## Metabolites in cecal contents of mice monocolonized with Eggerthella lenta DSM 15644

Germ-free male C57BL/6J mice were gavaged with a single strain of the human gut Actinobacterium Eggerthella lenta (DSM 15644) and kept for two weeks before their cecal contents were collected. E. lenta does not ferment sugars. In culture it uses acetate as a carbon source and gets ATP by breaking down arginine. Small polar metabolites were measured by hydrophilic interaction LC-MS in positive ion mode.

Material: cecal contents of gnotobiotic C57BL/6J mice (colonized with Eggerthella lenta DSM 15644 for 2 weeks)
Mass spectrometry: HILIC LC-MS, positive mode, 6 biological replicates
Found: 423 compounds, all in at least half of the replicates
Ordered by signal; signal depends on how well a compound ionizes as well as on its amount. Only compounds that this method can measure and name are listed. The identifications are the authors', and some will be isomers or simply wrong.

rank,molecule
1,Choline
2,Creatinine
3,Proline
4,Glutamic acid
5,Lysine
6,Histidine
7,Glutamine
8,Threonine
9,Leucine
10,Urea
11,Isoleucine
12,Betaine
13,LPC 16:0
14,"N6,N6,N6-Trimethyllysine"
15,Pro-Hyp
16,Citrulline
17,Phenylalanine
18,4-Guanidinobutyric acid
19,Arginine
20,Asparagine
21,N-Carboxyethyl-gamma-aminobutyric acid
22,Ornithine
23,Hydroxyproline
24,Creatine
25,Pro-Ala
26,Alanine
27,Asp-Lys
28,Cytosine
29,Urocanic acid
30,Asp-Gly
31,Serine
32,Valine
33,Prolylglycine
34,Methionine
35,LPC 18:2
36,N-Acetylhistidine
37,N2-Acetyllysine
38,Dimethylarginine
39,Pro-Thr
40,Asp-Ile
41,Asp-Glu
42,Thiamine
43,N6-Acetyllysine
44,LPC 18:0
45,Tryptophan
46,LPC 18:1
47,Asp-Arg
48,Val-Lys
49,Pelargonidin
50,Cyclo(His-Pro)
51,Carnitine
52,Asp-Ser
53,5-Methylcytosine
54,Deoxycarnitine
55,Pro-Pro
56,Sarcosine
57,"N6,N6-Dimethyllysine"
58,Hypoxanthine
59,Methionine sulfoxide
60,Guanine
61,1-Methylnicotinamide
62,Genistein
63,Ile-Ile-Arg
64,gamma-Glu-epsilon-Lys
65,Pro-Gln
66,Lactose
67,7-Methylguanine
68,"N2,N2-Dimethylguanosine"
69,Glycitein
70,Nicotinamide
71,1-Methylguanosine
72,Pro-Val
73,Leu-Pro
74,Guanosine
75,Asp-Asp
76,9(10)-EpOME
77,1-Methyladenosine
78,Tyrosine
79,Pro-Ser
80,Cystine
81,Asp-His
82,Gly-Val
83,Inosine
84,Aspartic acid
85,Trigonelline
86,Histamine
87,N-Acetylornithine
88,Histidyl-Alanine
89,3-Hydroxyoleylcarnitine
90,Pyroglutamyl-Met
91,Glycyl-proline
92,Ectoine
93,N6-Methyllysine
94,N-Methylhistidine
95,Pro-Glu
96,Gly-Pro-Ala
97,Nicotinic acid
98,His-Thr
99,Glucosamine
100,Linoleoyl ethanolamide
101,Ile-Pro
102,2'-Deoxycytidine
103,Val-Glu
104,Nicotinamide riboside
105,Thymine
106,Methylguanidine
107,Ile-Lys
108,Val-Ile
109,Nipecotic acid
110,Deoxyguanosine
111,LPC O-16:1
112,N-Methylglutamic acid
113,His-Gly
114,5-Methyl-2'-deoxycytidine
115,His-Gln
116,Valyl-Threonine
117,LPC O-16:0
118,His-Met
119,Pyroglutamyl-valine
120,gamma-Glutamylleucine
121,Ethanolamine
122,Maltotriose
123,LPE 18:0
124,Gly-Glu
125,Gly-His
126,N-Methylthreonine
127,Aspartylglycyllysine
128,S-Succinylcysteine
129,Ile-Ile
130,Homocitrulline
131,Taurocholic acid
132,6''-O-Acetyldaidzin
133,LPC 22:6
134,S-Sulfocysteine
135,"4,6-Diamino-5-formamidopyrimidine"
136,Asp-Pro
137,Pantothenic acid
138,N-Monomethylarginine
139,Cyclo(Asn-Pro)
140,Stachydrine
141,Pipecolic acid
142,Gly-Thr
143,N-Acetylglutamine
144,Isocytosine
145,Deoxyinosine
146,Tyr-Arg
147,pyroGlu-Pro
148,Imidazoleacetic acid
149,Xanthine
150,Lys-Val
151,His-Asn
152,Phe-Ala
153,Gly-Arg
154,Pro-His
155,Valyl-Valine
156,Aminoadipic acid
157,LPC 16:1
158,Melezitose
159,His-Ser
160,His-Pro
161,Ferulic acid methyl ester
162,Gly-Ser
163,CAR 5:0
164,His-Leu
165,7-Methyladenine
166,Lys-Pro
167,Phe-Pro
168,Gly-Glu-Arg
169,Cytidine
170,LPE 16:0
171,LPC 17:0
172,Glu-Gln
173,His-Val
174,"N,N'-Diacetylchitobiose"
175,Ala-Asp-Lys
176,Gly-Lys
177,His-Ile
178,Ile-Arg
179,LPC O-18:1
180,Palmitoyl ethanolamide
181,5-(Galactosylhydroxy)-lysine
182,CAR 18:2
183,TRH free acid
184,Thr-Ala
185,gamma-Glutamylglutamine
186,Taurine
187,2'-O-Methylcytidine
188,Arg-Glu
189,Val-Arg
190,Galactosamine
191,Leu-Lys
192,Leu-Arg
193,Thr-Thr
194,His-Glu
195,Ala-Thr
196,Alanyl-lysine
197,Malonylcarnitine
198,5-Methylcytidine
199,Asp-Asp-Lys
200,Pro-Lys
201,Saccharopine
202,Ser-Ala
203,gamma-Glutamylglutamic acid
204,Thr-Val
205,Asn-Ile-Lys
206,Lys-Thr
207,gamma-Glutamylmethionine
208,Val-His
209,Met-Gln
210,Arginyl-proline
211,Alanyl-isoleucine
212,Gln-Gln
213,Thr-Asp-Lys
214,Val-Ser
215,Agmatine
216,Ala-Pro
217,Asparaginyl-arginine
218,Ser-Gly
219,Leu-Glu
220,Ala-Leu
221,His-Asp
222,CAR 16:0
223,Indole-6-carboxaldehyde
224,Thr-Gly-Lys
225,Ergothioneine
226,1-Methylhistamine
227,Ile-Ser
228,5-Hydroxylysine
229,Thr-Arg
230,Sucrose
231,Phe-Thr
232,Ile-Gln
233,Arginyl-alanine
234,Lanthionine
235,Ser-Lys
236,Glutaminyl-Glutamic acid
237,Ile-His
238,Asp-Asp-Arg
239,Gly-Ala-Arg
240,LPC 14:0
241,Gly-Asp-Arg
242,Isovitexin
243,Ser-Gly-Arg
244,Phe-Lys
245,Daidzin
246,Thr-Gln
247,Demethoxycentaureidin 7-O-rutinoside
248,Carnosine
249,Phe-Gln
250,Leu-Gln
251,Wogonoside
252,Gly-Gly-Lys
253,CAR 18:1
254,Lys-Ile
255,Ser-Val
256,PC 16:0_18:2
257,Spermine
258,Ala-Ala-Arg
259,GABA
260,N-Acetylcarnosine
261,Gln-Val
262,Pro-Arg
263,Xylobiose
264,Asp-Leu-Lys
265,Tyr-Ile
266,Ile-Ile-Lys
267,Glu-Leu
268,5'-Methylthioadenosine
269,Glutamyl-Alanine
270,Phe-Arg
271,4-Pyridoxic acid
272,Alanyl-Glutamic acid
273,Gln-Thr
274,Phe-Gly
275,Leu-His
276,Ala-Gly-Lys
277,Gln-Ala
278,Pyridoxamine
279,Phe-Val
280,Pyridoxal
281,Asn-Glu-Lys
282,Phe-Ile
283,Phenylacetylglutamine
284,Arg-Val
285,Thr-His
286,Ala-Glu-Lys
287,Tyr-Lys
288,Gln-Lys
289,Putrescine
290,Lys-Leu
291,Xanthosine
292,Ser-Ser
293,Glycyl-Phenylalanine
294,Gly-Pro-Lys
295,N2-Methylguanosine
296,Phe-Leu
297,Diosmin
298,Thymidine
299,Adenine
300,Thr-Val-Lys
301,Ser-His
302,Asp-Gly-Arg
303,N-Acetylmannosamine
304,Cer 18:1;O2/18:0
305,Ala-Gln
306,MG 18:3
307,Sissotrin
308,Spinosine
309,LPC 20:0
310,Phe-Ser
311,Gln-Ile-Lys
312,Thr-Pro-Lys
313,CAR 14:0
314,Ala-Val-Lys
315,Arg-Leu
316,3-Methylcytidine
317,Mannotriose
318,Glu-Thr
319,Met-Ile
320,TMAO
321,Gly-Ile-Lys
322,4-Hydroxyquinoline
323,Coproporphyrin III
324,Ser-Leu-Lys
325,Vitexin
326,Ser-Gln
327,Gln-Ser
328,Ser-Pro-Arg
329,Lys-Asp-Lys
330,Tyr-Glu
331,Thr-Glu
332,Asn-Ser
333,Guanidinosuccinic acid
334,Trp-Ile
335,Leu-Pro-Lys
336,S-Adenosylmethionine
337,Met-Lys
338,Thr-Glu-Lys
339,Gln-Leu-Lys
340,Galactotetraose
341,His-His
342,His-Tyr
343,Ala-Ile-Arg
344,Leu-Phe
345,Ala-Phe
346,N6-(1-Iminoethyl)-lysine
347,LPC 24:1
348,Lys-Phe
349,6-Biopterin
350,Val-Gly-Lys
351,1-Acetylimidazole
352,N-Acetyltryptophan
353,Diethanolamine
354,Thr-Leu-Lys
355,Leu-Leu-Lys
356,Phytosphingosine
357,"7,8-Dihydrobiopterin"
358,Kynurenic acid
359,Ala-Leu-Lys
360,Anserine
361,LPC 19:0
362,Lys-Lys
363,Ser-Val-Lys
364,Methionyl-Valine
365,Gln-Val-Lys
366,Tyrosyl-Valine
367,Arg-Phe
368,Ser-Ile-Lys
369,Tyr-Leu-Lys
370,Triethanolamine
371,PC 18:2_18:2
372,Pyridoxine
373,Ala-Pro-Arg
374,Valyl-tryptophan
375,Thr-Ile-Lys
376,Ala-Glu-Arg
377,N-Acetylcytidine
378,Leu-Met
379,Asparaginyl-Valine
380,Biliverdin
381,Gln-Glu-Lys
382,Ala-Ile-Lys
383,Thr-Gly-Arg
384,CAR 16:0;OH
385,Ile-Gly-Lys
386,Leu-Trp
387,Ser-Pro-Lys
388,Gly-Leu-Lys
389,Gln-Arg
390,His-Lys
391,Valyl-Methionine
392,Leu-Glu-Lys
393,Val-Leu-Lys
394,Gly-Ile-Arg
395,Gly-Gln-Arg
396,Met-Trp
397,Kaempferol 3-O-rutinoside
398,Asn-Pro-Lys
399,PC 16:0_20:5
400,Thr-Ser-Lys
401,Uracil
402,Asn-Gly-Lys
403,Phenylacetaldehyde
404,Glu-Leu-Lys
405,Leu-Ala-Arg
406,Ala-Ala-Lys
407,Trp-Lys
408,Pro-Ala-Lys
409,N-Acetylglucosamine
410,PC 16:0_22:6
411,Tyr-Ser
412,Leu-Ile-Arg
413,Phe-Glu-Arg
414,Val-Ala-Lys
415,His-Arg
416,Leucyl-Tyrosine
417,Ile-Glu-Lys
418,Arg-Lys
419,Ile-Pro-Ile
420,Met-Gln-Lys
421,Riboflavin
422,Lys-Pro-Lys
423,PC 18:1_18:1

Alongside the dominant creatinine, choline and free amino acids, citrulline and ornithine rank among the more intense signals. Both are products of the arginine deiminase pathway that bacteria use to make ATP from arginine.